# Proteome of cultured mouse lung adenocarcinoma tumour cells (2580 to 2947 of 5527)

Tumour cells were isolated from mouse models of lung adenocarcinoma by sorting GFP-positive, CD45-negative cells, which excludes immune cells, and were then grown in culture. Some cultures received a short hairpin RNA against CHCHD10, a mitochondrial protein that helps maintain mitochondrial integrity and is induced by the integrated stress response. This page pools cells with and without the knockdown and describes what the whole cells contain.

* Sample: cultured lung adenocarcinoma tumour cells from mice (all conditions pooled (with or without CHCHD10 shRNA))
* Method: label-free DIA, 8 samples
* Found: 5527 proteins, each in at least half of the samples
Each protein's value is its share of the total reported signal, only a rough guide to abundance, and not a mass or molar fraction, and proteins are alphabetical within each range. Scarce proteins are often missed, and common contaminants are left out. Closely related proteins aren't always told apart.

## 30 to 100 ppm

| gene name | protein name |
| --- | --- |
| Aak1 | AP2-associated protein kinase 1 |
| Acot4 | Peroxisomal succinyl-coenzyme A thioesterase |
| Adam10 | Disintegrin and metalloproteinase domain-containing protein 10 |
| Adprh | ADP-ribosylhydrolase ARH1 |
| Agpat1 | 1-acyl-sn-glycerol-3-phosphate acyltransferase alpha |
| Akr7a2 | Aflatoxin B1 aldehyde reductase member 2 |
| Ankrd10 | Ankyrin repeat domain-containing protein 10 |
| Anks1a | Ankyrin repeat and SAM domain-containing protein 1A |
| Arhgap17 | Rho GTPase-activating protein 17 |
| Arhgap6 | Rho GTPase-activating protein 6 |
| Arhgef5 | Rho guanine nucleotide exchange factor 5 |
| Atl2 | Atlastin-2 |
| Auh | Methylglutaconyl-CoA hydratase, mitochondrial |
| Axl | Tyrosine-protein kinase receptor UFO |
| Bcar1 | Breast cancer anti-estrogen resistance protein 1 |
| Bcl7c | B-cell CLL/lymphoma 7 protein family member C |
| Bod1l | Biorientation of chromosomes in cell division protein 1-like 1 |
| Brd3 | Bromodomain-containing protein 3 |
| Brd7 | Bromodomain-containing protein 7 |
| Caap1 | Caspase activity and apoptosis inhibitor 1 |
| Casp3 | Caspase-3 |
| Cc2d1a | Coiled-coil and C2 domain-containing protein 1A |
| Ccdc25 | Coiled-coil domain-containing protein 25 |
| Ccdc88a | Girdin |
| Cd151 | CD151 antigen |
| Cdc16 | Cell division cycle protein 16 homolog |
| Cdc42ep4 | Cdc42 effector protein 4 |
| Cdkn1b | Cyclin-dependent kinase inhibitor 1B |
| Cenph | Centromere protein H |
| Chchd6 | MICOS complex subunit Mic25 |
| Cisd2 | CDGSH iron-sulfur domain-containing protein 2 |
| Cnot10 | CCR4-NOT transcription complex subunit 10 |
| Coa6 | Cytochrome c oxidase assembly factor 6 homolog |
| Comt | Catechol O-methyltransferase |
| Creld2 | Protein disulfide isomerase Creld2 |
| Csk | Tyrosine-protein kinase CSK |
| Cuedc2 | CUE domain-containing protein 2 |
| Cyth2 | Cytohesin-2 |
| Dars2 | Aspartate--tRNA ligase, mitochondrial |
| Dcaf8 | DDB1- and CUL4-associated factor 8 |
| Ddah1 | N(G),N(G)-dimethylarginine dimethylaminohydrolase 1 |
| Dgcr8 | Microprocessor complex subunit DGCR8 |
| Dhx32 | Putative pre-mRNA-splicing factor ATP-dependent RNA helicase DHX32 |
| Dhx36 | ATP-dependent DNA/RNA helicase DHX36 |
| Diaph2 | Protein diaphanous homolog 2 |
| Dlgap5 | Disks large-associated protein 5 |
| Dnajc1 | DnaJ homolog subfamily C member 1 |
| Ech1 | Delta(3,5)-Delta(2,4)-dienoyl-CoA isomerase, mitochondrial |
| Edc3 | Enhancer of mRNA-decapping protein 3 |
| Ehbp1l1 | EH domain-binding protein 1-like protein 1 |
| Eif1ad | Probable RNA-binding protein EIF1AD |
| Elp3 | Elongator complex protein 3 |
| Entpd1 | Ectonucleoside triphosphate diphosphohydrolase 1 |
| Ephx1 | Epoxide hydrolase 1 |
| Epn1 | Epsin-1 |
| Erbin | Erbin |
| Etnk1 | Ethanolamine kinase 1 |
| Exoc3 | Exocyst complex component 3 |
| Exoc7 | Exocyst complex component 7 |
| Exosc3 | Exosome complex component RRP40 |
| Fads1 | Acyl-CoA (8-3)-desaturase |
| Fhl3 | Four and a half LIM domains protein 3 |
| Fkbp10 | Peptidyl-prolyl cis-trans isomerase FKBP10 |
| Fra10ac1 | Protein FRA10AC1 homolog |
| Gak | Cyclin-G-associated kinase |
| Galk2 | N-acetylgalactosamine kinase |
| Gatd3 | Glutamine amidotransferase-like class 1 domain-containing protein 3, mitochondrial |
| Glb1 | Beta-galactosidase |
| Gmds | GDP-mannose 4,6 dehydratase |
| Gna11 | Guanine nucleotide-binding protein subunit alpha-11 |
| Gorasp2 | Golgi reassembly-stacking protein 2 |
| Gpd1l | Glycerol-3-phosphate dehydrogenase 1-like protein |
| Gpkow | G-patch domain and KOW motifs-containing protein |
| Gpsm1 | G-protein-signaling modulator 1 |
| Gpx8 | Probable glutathione peroxidase 8 |
| Grsf1 | G-rich sequence factor 1 |
| Grwd1 | Glutamate-rich WD repeat-containing protein 1 |
| Gtf2f1 | General transcription factor IIF subunit 1 |
| H2-D1 | H-2 class I histocompatibility antigen, D-B alpha chain |
| Hook3 | Protein Hook homolog 3 |
| Htt | Huntingtin |
| Ice2 | Little elongation complex subunit 2 |
| Ifrd1 | Interferon-related developmental regulator 1 |
| Ilk | Scaffold protein ILK |
| Ilkap | Integrin-linked kinase-associated serine/threonine phosphatase 2C |
| Ipo8 | Importin-8 |
| Iscu | Iron-sulfur cluster assembly enzyme ISCU |
| Isoc2a | Isochorismatase domain-containing protein 2A |
| Itgav | Integrin alpha-V |
| Itprid2 | Protein ITPRID2 |
| Itsn2 | Intersectin-2 |
| Ivns1abp | Influenza virus NS1A-binding protein homolog |
| Kif14 | Kinesin-like protein KIF14 |
| Kif15 | Kinesin-like protein KIF15 |
| Kif16b | Kinesin-like protein KIF16B |
| Kmt2b | Histone-lysine N-methyltransferase 2B |
| Knstrn | Small kinetochore-associated protein |
| Kntc1 | Kinetochore-associated protein 1 |
| Kpna6 | Importin subunit alpha-7 |
| L3mbtl3 | Lethal(3)malignant brain tumor-like protein 3 |
| Lamtor1 | Ragulator complex protein LAMTOR1 |
| Lancl1 | Glutathione S-transferase LANCL1 |
| Las1l | Ribosomal biogenesis protein LAS1L |
| Lipt1 | Lipoyl amidotransferase LIPT1, mitochondrial |
| Lpcat3 | Lysophospholipid acyltransferase 5 |
| Lrrk2 | Leucine-rich repeat serine/threonine-protein kinase 2 |
| Lsm2 | U6 snRNA-associated Sm-like protein LSm2 |
| Mad1l1 | Mitotic spindle assembly checkpoint protein MAD1 |
| Maea | E3 ubiquitin-protein transferase MAEA |
| Mak16 | Protein MAK16 homolog |
| Map2k6 | Dual specificity mitogen-activated protein kinase kinase 6 |
| Map3k4 | Mitogen-activated protein kinase kinase kinase 4 |
| Mcat | Malonyl-CoA-acyl carrier protein transacylase, mitochondrial |
| Mccc1 | Methylcrotonoyl-CoA carboxylase subunit alpha, mitochondrial |
| Mcrip1 | Mapk-regulated corepressor-interacting protein 1 |
| Mecp2 | Methyl-CpG-binding protein 2 |
| Mix23 | Protein MIX23 |
| Mkrn2 | E3 ubiquitin-protein ligase makorin-2 |
| Mpdz | Multiple PDZ domain protein |
| Mphosph6 | M-phase phosphoprotein 6 |
| Mrpl28 | Large ribosomal subunit protein bL28m |
| Mrpl58 | Large ribosomal subunit protein mL62 |
| Mrps16 | Small ribosomal subunit protein bS16m |
| Mrps25 | Small ribosomal subunit protein mS25 |
| Mrps30 | Large ribosomal subunit protein mL65 |
| Mrps35 | Small ribosomal subunit protein mS35 |
| Mrrf | Ribosome-recycling factor, mitochondrial |
| Mta3 | Metastasis-associated protein MTA3 |
| Myo6 | Unconventional myosin-VI |
| Nab2 | NGFI-A-binding protein 2 |
| Napg | Gamma-soluble NSF attachment protein |
| Nbeal2 | Neurobeachin-like protein 2 |
| Ncam1 | Neural cell adhesion molecule 1 |
| Ndufa13 | NADH dehydrogenase [ubiquinone] 1 alpha subcomplex subunit 13 |
| Ndufs6 | NADH dehydrogenase [ubiquinone] iron-sulfur protein 6, mitochondrial |
| Nek7 | Serine/threonine-protein kinase Nek7 |
| Nemf | Ribosome quality control complex subunit NEMF |
| Nenf | Neudesin |
| Nifk | MKI67 FHA domain-interacting nucleolar phosphoprotein |
| Nol12 | Nucleolar protein 12 |
| Notch2 | Neurogenic locus notch homolog protein 2 |
| Nub1 | NEDD8 ultimate buster 1 |
| Nudt4 | Diphosphoinositol polyphosphate phosphohydrolase 2 |
| Numb | Protein numb homolog |
| Osbpl11 | Oxysterol-binding protein-related protein 11 |
| Osmr | Oncostatin-M-specific receptor subunit beta |
| Otud7b | OTU domain-containing protein 7B |
| Papss2 | Bifunctional 3'-phosphoadenosine 5'-phosphosulfate synthase 2 |
| Pdlim2 | PDZ and LIM domain protein 2 |
| Pex14 | Peroxisomal membrane protein PEX14 |
| Pgap1 | GPI inositol-deacylase |
| Phf10 | PHD finger protein 10 |
| Phf5a | PHD finger-like domain-containing protein 5A |
| Phf6 | PHD finger protein 6 |
| Phip | PH-interacting protein |
| Pik3c2a | Phosphatidylinositol 4-phosphate 3-kinase C2 domain-containing subunit alpha |
| Plgrkt | Plasminogen receptor (KT) |
| Prmt9 | Protein arginine N-methyltransferase 9 |
| Ptp4a2 | Protein tyrosine phosphatase type IVA 2 |
| Ptpn2 | Tyrosine-protein phosphatase non-receptor type 2 |
| Ptrh2 | Peptidyl-tRNA hydrolase 2, mitochondrial |
| Pxdn | Peroxidasin homolog |
| Qrich1 | Transcriptional regulator QRICH1 |
| Rab22a | Ras-related protein Rab-22A |
| Rabggta | Geranylgeranyl transferase type-2 subunit alpha |
| Rad51 | DNA repair protein RAD51 homolog 1 |
| Raet1e | Retinoic acid early-inducible protein 1-epsilon |
| Rai1 | Retinoic acid-induced protein 1 |
| Rbm10 | RNA-binding protein 10 |
| Rbm3 | RNA-binding protein 3 |
| Riox2 | Ribosomal oxygenase 2 |
| Rnaseh2c | Ribonuclease H2 subunit C |
| Rufy1 | RUN and FYVE domain-containing protein 1 |
| Samm50 | Sorting and assembly machinery component 50 homolog |
| Sbf1 | Myotubularin-related protein 5 |
| Sbno1 | Protein strawberry notch homolog 1 |
| Scly | Selenocysteine lyase |
| Sec11a | Signal peptidase complex catalytic subunit SEC11A |
| Sec16a | Protein transport protein Sec16A |
| Setd1a | Histone-lysine N-methyltransferase SETD1A |
| Sh3kbp1 | SH3 domain-containing kinase-binding protein 1 |
| Ska3 | SKA complex subunit 3 |
| Slc29a1 | Equilibrative nucleoside transporter 1 |
| Slc35e1 | Solute carrier family 35 member E1 |
| Slc7a6os | Probable RNA polymerase II nuclear localization protein SLC7A6OS |
| Slfn9 | Schlafen family member 9 |
| Smad4 | Mothers against decapentaplegic homolog 4 |
| Smg9 | Nonsense-mediated mRNA decay factor SMG9 |
| Snx5 | Sorting nexin-5 |
| Spp1 | Osteopontin |
| Stam2 | Signal transducing adapter molecule 2 |
| Stambp | STAM-binding protein |
| Steap2 | Metalloreductase STEAP2 |
| Stn1 | CST complex subunit STN1 |
| Ston1 | Stonin-1 |
| Stt3b | Dolichyl-diphosphooligosaccharide--protein glycosyltransferase subunit STT3B |
| Synrg | Synergin gamma |
| Tab1 | TGF-beta-activated kinase 1 and MAP3K7-binding protein 1 |
| Tdrd7 | Tudor domain-containing protein 7 |
| Tgs1 | Trimethylguanosine synthase |
| Thtpa | Thiamine-triphosphatase |
| Timeless | Protein timeless homolog |
| Timm22 | Mitochondrial import inner membrane translocase subunit Tim22 |
| Tm9sf4 | Transmembrane 9 superfamily member 4 |
| Tmem43 | Transmembrane protein 43 |
| Tp53bp1 | TP53-binding protein 1 |
| Trip6 | Thyroid receptor-interacting protein 6 |
| Tubg1 | Tubulin gamma-1 chain |
| Ube2e1 | Ubiquitin-conjugating enzyme E2 E1 |
| Uhrf2 | E3 ubiquitin-protein ligase UHRF2 |
| Uprt | Uracil phosphoribosyltransferase homolog |
| Uqcc3 | Ubiquinol-cytochrome-c reductase complex assembly factor 3 |
| Utp25 | U3 small nucleolar RNA-associated protein 25 homolog |
| Vil1 | Villin-1 |
| Virma | Protein virilizer homolog |
| Vps72 | Vacuolar protein sorting-associated protein 72 homolog |
| Wdr26 | WD repeat-containing protein 26 |
| Wdr48 | WD repeat-containing protein 48 |
| Yy1 | Transcriptional repressor protein YY1 |
| Znf326 | DBIRD complex subunit ZNF326 |
| Znfx1 | NFX1-type zinc finger-containing protein 1 |

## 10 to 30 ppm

| gene | description |
| --- | --- |
| Aarsd1 | Alanyl-tRNA editing protein Aarsd1 |
| Acap2 | Arf-GAP with coiled-coil, ANK repeat and PH domain-containing protein 2 |
| Acsf2 | Medium-chain acyl-CoA ligase ACSF2, mitochondrial |
| Acyp1 | Acylphosphatase-1 |
| Adam17 | Disintegrin and metalloproteinase domain-containing protein 17 |
| Adar | Double-stranded RNA-specific adenosine deaminase |
| Agap3 | Arf-GAP with GTPase, ANK repeat and PH domain-containing protein 3 |
| Alg13 | UDP-N-acetylglucosamine transferase subunit ALG13 |
| Ankrd28 | Serine/threonine-protein phosphatase 6 regulatory ankyrin repeat subunit A |
| Apmap | Adipocyte plasma membrane-associated protein |
| Arl8a | ADP-ribosylation factor-like protein 8A |
| Atp6v0a1 | V-type proton ATPase 116 kDa subunit a 1 |
| Atp6v0d1 | V-type proton ATPase subunit d 1 |
| Bcam | Basal cell adhesion molecule |
| Bcat1 | Branched-chain-amino-acid aminotransferase, cytosolic |
| Brk1 | Protein BRICK1 |
| Ccdc86 | Coiled-coil domain-containing protein 86 |
| Ccna2 | Cyclin-A2 |
| Ccnb1 | G2/mitotic-specific cyclin-B1 |
| Ccnd1 | G1/S-specific cyclin-D1 |
| Cdc34 | Ubiquitin-conjugating enzyme E2 R1 |
| Cetn3 | Centrin-3 |
| Cog1 | Conserved oligomeric Golgi complex subunit 1 |
| Czib | CXXC motif containing zinc binding protein |
| Ddx10 | Probable ATP-dependent RNA helicase DDX10 |
| Dnajb4 | DnaJ homolog subfamily B member 4 |
| Dnajc11 | DnaJ homolog subfamily C member 11 |
| Dnajc21 | DnaJ homolog subfamily C member 21 |
| Eif2ak2 | Interferon-induced, double-stranded RNA-activated protein kinase |
| Eif2ak4 | eIF-2-alpha kinase GCN2 |
| Eif2b1 | Translation initiation factor eIF2B subunit alpha |
| Emc8 | ER membrane protein complex subunit 8 |
| Erh | Enhancer of rudimentary homolog |
| Exd2 | Exonuclease 3'-5' domain-containing protein 2 |
| Exosc4 | Exosome complex component RRP41 |
| Fam50a | Protein FAM50A |
| Fosl1 | Fos-related antigen 1 |
| Fosl2 | Fos-related antigen 2 |
| Gfer | FAD-linked sulfhydryl oxidase ALR |
| Glrx | Glutaredoxin-1 |
| Gmip | GEM-interacting protein |
| Golga5 | Golgin subfamily A member 5 |
| Hnrnpa0 | Heterogeneous nuclear ribonucleoprotein A0 |
| Hscb | Iron-sulfur cluster co-chaperone protein HscB |
| Hspbp1 | Hsp70-binding protein 1 |
| Ifi30 | Gamma-interferon-inducible lysosomal thiol reductase |
| Impdh1 | Inosine-5'-monophosphate dehydrogenase 1 |
| Ints4 | Integrator complex subunit 4 |
| Irgq | Immunity-related GTPase family Q protein |
| Irs2 | Insulin receptor substrate 2 |
| Kat8 | Histone acetyltransferase KAT8 |
| Kdm1a | Lysine-specific histone demethylase 1A |
| Kif20b | Kinesin-like protein KIF20B |
| Lamtor5 | Ragulator complex protein LAMTOR5 |
| Lsg1 | Large subunit GTPase 1 homolog |
| Lsm14b | Protein LSM14 homolog B |
| Lsr | Lipolysis-stimulated lipoprotein receptor |
| Map3k2 | Mitogen-activated protein kinase kinase kinase 2 |
| Mapkapk2 | MAP kinase-activated protein kinase 2 |
| Marchf5 | E3 ubiquitin-protein ligase MARCHF5 |
| Mbd3 | Methyl-CpG-binding domain protein 3 |
| Med29 | Mediator of RNA polymerase II transcription subunit 29 |
| Mepce | 7SK snRNA methylphosphate capping enzyme |
| Mettl3 | N(6)-adenosine-methyltransferase catalytic subunit METTL3 |
| Mfsd10 | Major facilitator superfamily domain-containing protein 10 |
| Mms19 | MMS19 nucleotide excision repair protein homolog |
| Mospd2 | Motile sperm domain-containing protein 2 |
| Mrpl23 | Large ribosomal subunit protein uL23m |
| Mrpl3 | Large ribosomal subunit protein uL3m |
| Mtcl2 | Microtubule cross-linking factor 2 |
| Mtmr2 | Phosphatidylinositol-3,5-bisphosphate 3-phosphatase MTMR2 |
| Mtres1 | Mitochondrial transcription rescue factor 1 |
| Mtx1 | Metaxin-1 |
| Nbea | Neurobeachin |
| Ncapg2 | Condensin-2 complex subunit G2 |
| Ncbp2 | Nuclear cap-binding protein subunit 2 |
| Ncor2 | Nuclear receptor corepressor 2 |
| Nde1 | Nuclear distribution protein nudE homolog 1 |
| Nhsl3 | NHS-like protein 3 |
| Nktr | NK-tumor recognition protein |
| Noc3l | Nucleolar complex protein 3 homolog |
| Nol10 | Nucleolar protein 10 |
| Nom1 | Nucleolar MIF4G domain-containing protein 1 |
| Orc4 | Origin recognition complex subunit 4 |
| Osgep | tRNA N6-adenosine threonylcarbamoyltransferase |
| Pde12 | 2',5'-phosphodiesterase 12 |
| Plk1 | Serine/threonine-protein kinase PLK1 |
| Polr1b | DNA-directed RNA polymerase I subunit RPA2 |
| Polr2j | DNA-directed RNA polymerase II subunit RPB11 |
| Ppcs | Phosphopantothenate--cysteine ligase |
| Ppwd1 | Peptidylprolyl isomerase domain and WD repeat-containing protein 1 |
| Psmg2 | Proteasome assembly chaperone 2 |
| Ptges | Prostaglandin E synthase |
| Ptges2 | Prostaglandin E synthase 2 |
| Ptpn13 | Tyrosine-protein phosphatase non-receptor type 13 |
| Ptpn6 | Tyrosine-protein phosphatase non-receptor type 6 |
| Q3U6N9 | UPF0488 protein C8orf33 homolog |
| Rab3gap1 | Rab3 GTPase-activating protein catalytic subunit |
| Rbbp6 | E3 ubiquitin-protein ligase RBBP6 |
| Rbm4/Rbm4b | RNA-binding protein 4 |
| Rnf14 | E3 ubiquitin-protein ligase RNF14 |
| Rrp8 | Ribosomal RNA-processing protein 8 |
| Senp6 | Sentrin-specific protease 6 |
| Serpinb2 | Plasminogen activator inhibitor 2, macrophage |
| Sh3bgrl2 | SH3 domain-binding glutamic acid-rich-like protein 2 |
| Shcbp1 | SHC SH2 domain-binding protein 1 |
| Skic8 | Superkiller complex protein 8 |
| Slain2 | SLAIN motif-containing protein 2 |
| Slx9 | Ribosome biogenesis protein SLX9 homolog |
| Smc5 | Structural maintenance of chromosomes protein 5 |
| Sms | Spermine synthase |
| Snap47 | Synaptosomal-associated protein 47 |
| Specc1l | Cytospin-A |
| Stk39 | STE20/SPS1-related proline-alanine-rich protein kinase |
| Stx4 | Syntaxin-4 |
| Tbc1d1 | TBC1 domain family member 1 |
| Tbca | Tubulin-specific chaperone A |
| Tex10 | Testis-expressed protein 10 |
| Thoc5 | THO complex subunit 5 homolog |
| Thumpd1 | THUMP domain-containing protein 1 |
| Tigar | Fructose-2,6-bisphosphatase TIGAR |
| Tollip | Toll-interacting protein |
| Tor1aip2 | Torsin-1A-interacting protein 2 |
| Traf2 | TNF receptor-associated factor 2 |
| Trappc3 | Trafficking protein particle complex subunit 3 |
| Trim24 | Transcription intermediary factor 1-alpha |
| Ttc4 | Tetratricopeptide repeat protein 4 |
| Tti1 | TELO2-interacting protein 1 homolog |
| Tuft1 | Tuftelin |
| Twnk | Twinkle mtDNA helicase |
| Txlna | Alpha-taxilin |
| Ube2g1 | Ubiquitin-conjugating enzyme E2 G1 |
| Ube2t | Ubiquitin-conjugating enzyme E2 T |
| Unc119b | Protein unc-119 homolog B |
| Usp32 | Ubiquitin carboxyl-terminal hydrolase 32 |
| Utp11 | Probable U3 small nucleolar RNA-associated protein 11 |
| Vipas39 | Spermatogenesis-defective protein 39 homolog |
| Vps13a | Intermembrane lipid transfer protein VPS13A |
| Vps35l | VPS35 endosomal protein-sorting factor-like |
| Wbp4 | WW domain-binding protein 4 |
| Wdr7 | WD repeat-containing protein 7 |
| Wipf1 | WAS/WASL-interacting protein family member 1 |
| Xpo7 | Exportin-7 |
| Yipf3 | Protein YIPF3 |
| Yrdc | Threonylcarbamoyl-AMP synthase |
| Ythdc1 | YTH domain-containing protein 1 |
| Zfp91 | E3 ubiquitin-protein ligase ZFP91 |